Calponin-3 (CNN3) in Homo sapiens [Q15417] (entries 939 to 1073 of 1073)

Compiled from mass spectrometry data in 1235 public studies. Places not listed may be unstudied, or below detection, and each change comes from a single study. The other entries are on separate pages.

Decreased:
- day 60 vs day 5 of maturation, wild type — human iPSC-derived cardiomyocytes — 2.5-fold (n=3)
- day 28 of neuronal differentiation vs undifferentiated iPSCs — human KOLF2.1J iPSCs differentiated into neurons in culture — 1.6-fold (n=5)
- H1N1 (MOI 5, 5 days) vs mock infection — human iPSC-derived (KOLF2.1J) neurons differentiated for 21 days — 1.6-fold (n=3)
- HSV-1 (MOI 0.1, 5 days) vs mock infection — human iPSC-derived (KOLF2.1J) neurons differentiated for 21 days — 1.8-fold (n=3)
- HSV-1 (MOI 1, 5 days) vs mock infection — human iPSC-derived (KOLF2.1J) neurons differentiated for 21 days — 1.7-fold (n=3)
- day 21 of differentiation vs day 0 iPSCs — human Ff-I01 iPSCs differentiated into hepatocyte-like cells in 2D culture — 1.4-fold (n=3)
- pitavastatin (24 h) vs DMSO, in BRAF-inhibitor resistant cells — human K029A melanoma cells — 1.6-fold (n=3)
- pitavastatin (24 h) vs DMSO, in LacZ-expressing cells — chronically BRAF-inhibitor adapted human K029A melanoma cells — 1.4-fold (n=3)
- differentiation day 2 (48 h) vs proliferating myoblasts (day -1) — immortalized human KM155C25 skeletal muscle satellite cells — 1.5-fold (n=3)
- differentiation day 3 (72 h) vs proliferating myoblasts (day -1) — immortalized human KM155C25 skeletal muscle satellite cells — 1.6-fold (n=3)
- differentiation day 4 (96 h) vs proliferating myoblasts (day -1) — immortalized human KM155C25 skeletal muscle satellite cells — 1.7-fold (n=3)
- hepatocellular carcinoma vs intrahepatic cholangiocarcinoma on normal liver — fresh-frozen tumour tissue from patients with liver or bile duct cancers — 2.1-fold (n=6)
- TR-57 (150 nM, 48 h) vs DMSO vehicle — human MDA-MB-231 triple-negative breast cancer cells — 1.9-fold (n=11)
- radioresistant vs parental (radiosensitive) — human MDA-MB-231 triple-negative breast cancer cells — 1.5-fold (n=3)
- formalin-fixed paraffin-embedded vs fresh frozen preservation — WHO grade I meningioma tumour tissue from patients — 1.8-fold (n=8)
- differentiation medium vs proliferation medium — immortalized human skeletal muscle cells (7304.1 line) in differentiation medium vs immortalized human skeletal muscle cells (7304.1 line) in proliferation medium — 1.6-fold (n=3)
- day 10 vs day 1 of differentiation, with IGF1 — primary human myotubes differentiated in culture from skeletal muscle myoblasts in serum-free medium — 1.6-fold (n=4)
- radioresistant OE33R vs parental radiosensitive OE33P — human OE33 oesophageal adenocarcinoma cells — 9.1-fold (n=4)
- PRLX-93936 (500 nM, 10 h) vs DMSO — human PANC-1 pancreatic cancer cells — 1.5-fold (n=3)
- day 59 duct-like organoids vs day 13 pancreatic progenitors — pancreatic cells differentiated in vitro from human embryonic stem cell line HUES8 — 2.5-fold (n=3)
- 500 nM brequinar (7 days) vs DMSO — human PaTu-8902 pancreatic cancer cells — 1.5-fold (n=3)
- day 8 vs day 0 of neuronal induction, 3D culture — human ReNcell neural stem cells differentiated into neurons — 1.4-fold (n=2)
- day 18 vs day 0 of neuronal induction, 3D culture — human ReNcell neural stem cells differentiated into neurons — 1.9-fold (n=2)
- oxaliplatin vs untreated, both with OGT knockdown — human SW620 colorectal cancer cells — 2-fold (n=3)
- GPX1 shRNA knockdown vs non-targeting control shRNA — human T-5H-FC#1 myxoid liposarcoma model cells transduced with lentiviral shRNA, grown as adherent monolayer cultures — 1.8-fold (n=3)
- TNF plus cycloheximide (24 h) vs before treatment — culture supernatant of human THP-1 cells — 2.5-fold (n=4)
- temozolomide for 10 days vs untreated — human U251 glioblastoma cells under continuous temozolomide treatment — 1.7-fold (n=5)
- 32 °C vs 37 °C in non-silencing control cells — human U-2 OS osteosarcoma cells — 1.9-fold (n=4)
- 32 °C vs 37 °C in CPSF6 knockdown cells — human U-2 OS osteosarcoma cells — 1.7-fold (n=4)
- TA shRNA knockdown vs no knockdown, both with doxycycline for 9 days — human WaGa Merkel cell carcinoma cells — quantified only in control (n=3)
- TA shRNA knockdown vs wild type (10 days) — human WaGa Merkel cell carcinoma cells — 3.2-fold (n=3)

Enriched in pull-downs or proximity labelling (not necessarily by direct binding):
- CAR-BirA BioID vs control construct — streptavidin pull-downs from human 16HBE bronchial epithelial cells — 8.1-fold (n=4)
- anti-PP4C vs IgG, control shRNA — immunoprecipitates from human 59M ovarian cancer cells — 6.6-fold (n=3)
- PLIN1-APEX2 labeling vs negative control without H2O2, both with forskolin — neutravidin pull-downs of biotinylated proteins from human adipocytes differentiated in culture from adipose-derived progenitor cells — quantified only in PLIN1 Fsk (n=3)
- APEX-KCNK3 pull-down vs YFP or empty-vector control — streptavidin pull-downs of biotinylated proteins from human cells expressing APEX constructs — quantified only in APEX-KCNK3 (n=3)
- XIST RNA FISH+ labeling vs control — streptavidin pull-downs of biotinylated proteins from fixed human cultured cells — 2.1-fold (n=3)
- RNA1.2 sense probe vs antisense probe — lncRNA RAP-MS pull-downs from human foreskin fibroblasts lytically infected with HCMV Toledo — quantified only in RNA1.2 sense (n=2)
- RBM42-APEX2 pull-down vs parental control without APEX2, untreated — streptavidin pull-downs of biotinylated nuclear proteins from human HCT116 cells — 6.9-fold (n=3)
- RBM42-APEX2 pull-down vs parental control without APEX2, both etoposide-treated — streptavidin pull-downs of biotinylated nuclear proteins from human HCT116 cells — 5.5-fold (n=3)
- RPN11-biotin pull-down vs untagged wild-type control, not crosslinked — streptavidin pull-downs from human HCT116 cells — quantified only in RPN11 bait (n=2)
- BirA*-FLAG-HDLBP induced (doxycycline) vs uninduced, both with biotin — streptavidin pull-downs of biotinylated proteins from human HEK293 Flp-In T-REx cells carrying BirA*-FLAG-HDLBP — quantified only in HDLBP BioID (n=2)
- biotinylated papaverine pull-down vs biotinylated linker control pull-down — streptavidin bead pull-downs from human HEK293 cell lysate — 2.5-fold (n=3, technical repeats)
- full-length RNPS1-TurboID vs NLS-TurboID control — streptavidin pull-downs of biotinylated proteins from human HEK293 Flp-In T-REx cells expressing FLAG-TurboID constructs — quantified only in RNPS1 full-length (n=4)
- RNPS1 C-terminal deletion-TurboID vs NLS-TurboID control — streptavidin pull-downs of biotinylated proteins from human HEK293 Flp-In T-REx cells expressing FLAG-TurboID constructs — quantified only in RNPS1 DelC (n=4)
- RNPS1 RRM-TurboID vs NLS-TurboID control — streptavidin pull-downs of biotinylated proteins from human HEK293 Flp-In T-REx cells expressing FLAG-TurboID constructs — quantified only in RNPS1 RRM (n=4)
- APEX2-CFTR WT pull-down vs non-transfected cells — streptavidin pull-downs of biotinylated proteins from human HEK293 cells — quantified only in APEX2-CFTR WT (n=3)
- TurboID-TTC5 pull-down vs untagged cells, both DMSO — streptavidin pull-downs of biotinylated proteins from human Flp-In T-REx HEK293 cells — 3.5-fold (n=2)
- BioID2-RPA1 pull-down vs parental cells without bait, untreated — streptavidin pull-downs of biotinylated proteins from human HEK293 Flp-In T-REx cells — quantified only in RPA1 untreated (n=3)
- BioID2-RPA3 pull-down vs parental cells without bait, untreated — streptavidin pull-downs of biotinylated proteins from human HEK293 Flp-In T-REx cells — quantified only in RPA3 untreated (n=3)
- APEX-ABCC4 vs knockout cells without APEX construct, DMSO-treated — streptavidin pull-downs of APEX-ABCC4 proximity labeling in ABCC4-knockout HEK293 cells — quantified only in ABCC4 DMSO (n=2)
- GFP-NRBP1 pull-down vs wild-type cells (no GFP), untreated — anti-GFP pull-downs from human HEK293 cells — 2.5-fold (n=5, technical repeats)
- BmTyr with Cu labeling vs untransfected — human HEK293T cells, nucleus proximity-labeling samples — quantified only in BmTyr Cu (n=3)
- anti-TOMM20 antibody vs control IgG — antibody-guided proximity-labeling pull-downs from human HEK293T cells — 4.9-fold (n=3)
- APEX2-SEC13 vs APEX2 alone, in parental cells — human 293T cells expressing APEX2 alone or APEX2-tagged ER exit site components — 2.7-fold (n=4)
- APEX2-SEC23B vs APEX2 alone, in parental cells — human 293T cells expressing APEX2 alone or APEX2-tagged ER exit site components — 2.8-fold (n=4)
- APEX2-SEC12 vs APEX2 alone, in TECPR2 mutant cells — human 293T cells expressing APEX2 alone or APEX2-tagged ER exit site components — 2.4-fold (n=4)
- APEX2-SEC13 vs APEX2 alone, in TECPR2 mutant cells — human 293T cells expressing APEX2 alone or APEX2-tagged ER exit site components — 3.5-fold (n=4); this study has 5 more such comparisons
- APEX2-HspB2 with equimolar HspB3 vs APEX2-NLS control — streptavidin pull-downs of biotinylated proteins from human HEK293T cells — 3.9-fold (n=2)
- HA-NS1 (F103/M106, G184) pull-down vs untransfected control — anti-HA pull-downs from human HEK293T cells — quantified only in NS1 FM/G (n=4)
- Af1521 beads vs empty beads, with macrodomain 1 mutant PARP14 expressed — Af1521 macrodomain pull-downs from human HEK293T cells expressing YFP-PARP14 vs empty control-bead pull-downs from human HEK293T cells expressing YFP-PARP14 — 2.2-fold (n=5, technical repeats)
- SunTag-tagged PFN1 G118V vs untagged PFN1 G118V — streptavidin pull-downs from methanol-fixed human HEK293T cells expressing profilin 1 variants, labelled in trans with antibody-APEX2 — 2.2-fold (n=3)
- FLAG-GAPDH pull-down vs FLAG-GFP alone, both with conjugation-defective ISG15-AA — anti-FLAG pull-downs from human HEK293T cells co-expressing the ISG15 conjugation enzymes E1, E2 and E3 — 5.3-fold (n=3)
- UltraID-MALT1 wild type vs UltraID-P2A-MALT1 control — streptavidin pull-downs of biotin-labelled proteins from MALT1-knockout Jurkat cells reconstituted with UltraID constructs — quantified only in UltraID-MALT1 wt (n=3)
- NEK5-BioID pull-down vs empty-vector BioID — streptavidin pull-downs of biotinylated proteins from human MCF-10A breast epithelial cells stably expressing BioID fusions — quantified only in NEK5-BioID (n=3)
- IFNAR1-TurboID vs Lyn11-GFP-TurboID, both with IFN-α2 for 20 min — streptavidin pull-downs of biotinylated proteins from human MRC-5/hTERT lung fibroblasts expressing TurboID fusions — 7.9-fold (n=3)
- IFNAR2-TurboID vs Lyn11-GFP-TurboID, both with IFN-α2 for 20 min — streptavidin pull-downs of biotinylated proteins from human MRC-5/hTERT lung fibroblasts expressing TurboID fusions — 9.4-fold (n=3)
- APEX2-CCNF biotinylation with biotin-phenol vs without biotin-phenol — streptavidin pull-downs from human SH-SY5Y cells stably expressing myc-APEX2-CCNF — 4-fold (n=3)
- TurboID-Δ133p53α pull-down vs TurboID alone — streptavidin pull-downs from human U2OS Flp-In T-REx cells expressing TurboID fusions, induced with tetracycline for 24 h — 2.3-fold (n=3)
- FRS2-APEX2 pull-down vs FRS2-mNeonGreen no-APEX control, in serum-free medium — streptavidin pull-downs of biotin-phenol-labeled proteins from human UW228 medulloblastoma cells expressing FRS2 fusions — 3-fold (n=3)

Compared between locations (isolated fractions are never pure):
- late vs early endosomes, infected without amphotericin B — Homo sapiens A549 cells — 2.9-fold lower (n=3)
- primary adipocytes vs stromal vascular fraction — Homo sapiens — 1.5-fold higher (n=7)
- anion exchange early peak vs protein extract — guanidine-HCl extracts of thoracic aortic aneurysm tissue from patients — 3.7-fold higher (n=3)
- anion exchange late peak vs early peak — guanidine-HCl extracts of thoracic aortic aneurysm tissue from patients — 3.7-fold lower (n=3)
- heparin cation exchange peak vs protein extract — guanidine-HCl extracts of thoracic aortic aneurysm tissue from patients — 4.6-fold lower (n=4)
- immune-enriched vs tumor-enriched cellular neighborhood — archival FFPE triple-negative breast cancer tissue, laser-microdissected cellular neighborhoods — 2.8-fold lower (n=4)
- CAF secretome vs colorectal cancer cell secretome — Homo sapiens culture medium — 1.7-fold higher (n=9)
- nucleus vs cytosol, resting cells — Homo sapiens CD4+ T cells — 3.4-fold lower (n=3)
- membrane/organelle fraction vs cytosol, resting cells — Homo sapiens CD4+ T cells — 3.4-fold lower (n=3)
- cortical plate vs ventricular zone — microdissected layers of human developing neocortex — 3.5-fold lower (n=4, technical repeats)
- nucleus vs cytoplasm in mock-infected cells — Homo sapiens cultured cells — 10-fold lower (n=4)
- cultured fibroblasts vs cultured keratinocytes — Homo sapiens — 4.1-fold higher (n=5)
- embryonic stem cells vs foreskin fibroblasts — Homo sapiens — 1.5-fold higher (n=3)
- FOXJ1-positive vs FOXJ1-negative epithelium — laser-microdissected epithelial cells from human fallopian tube lesions and high-grade serous carcinoma — 1.7-fold lower (n=25)
- fibroblastic focus vs adjacent alveoli — Homo sapiens — 2.4-fold higher (n=6)
- fibroblasts vs iPSCs — Homo sapiens — 1.3-fold higher (n=3)
- nuclear vs cytoplasmic fraction, mock-infected — Homo sapiens foreskin fibroblasts — 7-fold lower (n=3)
- yellow vs red HAVOC partition — FFPE IDH-wild-type glioblastoma tissue sections — 1.8-fold higher (n=3)
- immortalized HCMEC/D3 cells vs primary HBMVEC — Homo sapiens — 1.7-fold higher (n=3)
- HCT116 vs HCT15 cells, both with BSA vehicle — Homo sapiens — 1.9-fold lower (n=6)
- microsomes vs cell lysate — human HEK293T cells expressing cleavable epitope-tagged REEP5 — 1.7-fold lower (n=3)
- hepatic stellate cells vs hepatocytes — Homo sapiens — 12-fold higher (n=3)
- HepG2 cells vs PH5CH hepatocytes — Homo sapiens — 2.2-fold lower (n=3)
- HT-29 cells vs iPSCs — Homo sapiens — 7-fold lower (n=3)
- HUVECs vs iPSCs — Homo sapiens — 2.4-fold lower (n=3)
- neurites vs somata, wild-type ZNF804A — Homo sapiens iPSC-derived cortical neurons — 1.5-fold higher (n=5)
- 100,000 g pellet vs 10,000 g pellet — extracellular vesicles from conditioned medium of human Jurkat cells — 1.9-fold lower (n=3)
- KURAMOCHI vs OVSAHO cells — Homo sapiens — 6.3-fold higher (n=6)
- KURAMOCHI vs NIHOVCAR3 cells — Homo sapiens — 4.2-fold higher (n=6)
- KURAMOCHI vs CAOV3 cells — Homo sapiens — 4.7-fold higher (n=6)
- CD44-negative GLAST-negative oligodendrocyte-like cells vs CD44-positive GLAST-positive astrocyte-like cells — sorted cells of the IDH1-mutant astrocytoma-derived line LGG275 after growth factor withdrawal — 4.8-fold lower (n=3)
- liver sinusoidal endothelial cells vs hepatocytes — Homo sapiens — 7.2-fold higher (n=3)
- MCF-7 vs HEK293 cells — Homo sapiens — 21-fold lower (n=3)
- hSYN1::dTomato+ neurons vs SOX2::EGFP+ progenitors at day 40 — Homo sapiens — 2.1-fold lower (n=3)
- hSYN1::dTomato+ neurons vs SOX2::EGFP+ progenitors at day 60 — Homo sapiens — 1.8-fold lower (n=3)
- hSYN1::dTomato+ neurons vs SOX2::EGFP+ progenitors at day 90 — Homo sapiens — 1.5-fold lower (n=3)
- islets vs exocrine tissue, non-pregnant — Homo sapiens — 1.7-fold lower (n=6)
- stroma vs tumor epithelium — Homo sapiens — 10-fold higher (n=15)
- RKO cells vs iPSCs — Homo sapiens — 1.8-fold lower (n=3)
- SCC-25 cells vs HSC-6 cells — Homo sapiens — 2.5-fold higher (n=3)
- small extracellular vesicles vs cell lysate — human SW620 colorectal cancer cells — 4.9-fold higher (n=3)
- large extracellular vesicles vs cell lysate — human SW620 colorectal cancer cells — 7.2-fold higher (n=3)
- small membrane-bound remnants vs cell lysate — human SW620 colorectal cancer cells — 2-fold higher (n=3)
- fibroblast-like synoviocytes vs mesenchymal stromal cells — Homo sapiens — 2-fold lower (n=5)
- extruded nanovesicles vs whole cell lysate — Homo sapiens trophectoderm stem cells — 10-fold lower (n=5)
- extracellular vesicles vs whole cell lysate — Homo sapiens trophectoderm stem cells — 17-fold lower (n=6)

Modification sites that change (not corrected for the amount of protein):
- K147 acetylation (Q15417): HDAC3 knockout with catalytically inactive HDAC3 vs wild type — human HAP1 cells — 1.3-fold lower (n=3)
- K256 ubiquitylation (GlyGly on lysine) (Q15417): atrial fibrillation vs sinus rhythm — left atrial appendage tissue of patients undergoing cardiac valve surgery — 1.9-fold higher (n=3)
- S162 phosphorylation (Q15417): 10% serum (10 min) vs untreated — human cardiac myocytes (HCM) in culture — 2.4-fold lower (n=4)
- S162 phosphorylation (Q15417): 10% serum (10 min) vs untreated — human DLD-1 cells — 1.8-fold lower (n=4)
- S162 phosphorylation (Q15417): 10% serum (10 min) vs untreated — human ML-1 cells — 1.7-fold lower (n=4)
- S162 phosphorylation (Q15417): USP7 inhibitor (4 h) vs untreated — human retinal pigment epithelial cells — 1.7-fold higher (n=2)
- S162 phosphorylation (Q15417): okadaic acid vs untreated — human retinal pigment epithelial cells — 2.2-fold higher (n=3)
- S215 phosphorylation (Q15417): 10% serum (10 min) vs untreated — human cardiac myocytes (HCM) in culture — 2.4-fold lower (n=4)
- S259 phosphorylation (Q15417): USP7 inhibitor (4 h) vs untreated — human retinal pigment epithelial cells — 1.9-fold higher (n=2)
- S259 phosphorylation (Q15417): differentiated adipocytes (solvent) vs preadipocytes — differentiated human SGBS adipocytes at day 12 vs human SGBS preadipocytes — quantified only in preadipocytes (n=4)
- S323 phosphorylation (Q15417): cardiac progenitor cell EVs (30 min) vs PBS — human HMEC-1 microvascular endothelial cells — 1.7-fold lower (n=3)
- S323 phosphorylation (Q15417): cisplatin for 24 h vs untreated, V5 control cells — human OVCAR5 ovarian cancer cells — 1.7-fold lower (n=4)
- S323 phosphorylation (Q15417): cisplatin for 24 h vs untreated, V5-CT45 cells — human OVCAR5 ovarian cancer cells — 1.6-fold lower (n=4)
- S323 phosphorylation (Q15417): okadaic acid vs untreated — human retinal pigment epithelial cells — 1.7-fold higher (n=3)
- S323 phosphorylation (Q15417): DYRK1B-SFB overexpression (doxycycline, 36 h) vs DYRK1B control line — human RPE1 epithelial cells — 1.6-fold higher (n=2)
- S323 phosphorylation (Q15417): DYRK1A(WT)-SFB overexpression vs parental — human RPE-1 retinal pigment epithelial cells — 2.4-fold higher (n=4)
- S323 phosphorylation (Q15417): kinase-dead DYRK1A(K188R)-SFB vs wild-type DYRK1A-SFB overexpression — human RPE-1 retinal pigment epithelial cells — 2.3-fold lower (n=4)
- S323 phosphorylation (Q15417): 10 µM L41 (72 h) vs untreated — human U251 glioblastoma cells — 2.1-fold lower (n=4)
- S323 phosphorylation (Q15417): 10 µM ALGERNON (72 h) vs untreated — human U251 glioblastoma cells — 1.7-fold lower (n=4)
- Y261 phosphorylation (Q15417): regorafenib, selumetinib, vemurafenib and GDC-0994 combination vs vehicle — human SW620 colorectal carcinoma cells — 2.4-fold lower (n=2)